## CPR6 – Peptidyl-prolyl cis-trans isomerase D in Candida albicans

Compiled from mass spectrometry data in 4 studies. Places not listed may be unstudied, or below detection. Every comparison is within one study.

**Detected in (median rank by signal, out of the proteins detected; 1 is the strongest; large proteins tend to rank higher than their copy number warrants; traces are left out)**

• cultured cells [no. 370 of 3600 (3 studies, 180 to 470)]
• bone marrow-derived macrophages (Mus musculus with Candida albicans) [no. 1500 of 9300 (1 study)]

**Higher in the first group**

• YNB-NAG vs YNB minimal medium — Candida albicans SC5314 cells — 2.3x (n=4)
• Lee medium vs YNB minimal medium — Candida albicans SC5314 cells — 3x (n=4)
• Spider medium vs YNB minimal medium — Candida albicans SC5314 cells — 2.1x (n=4)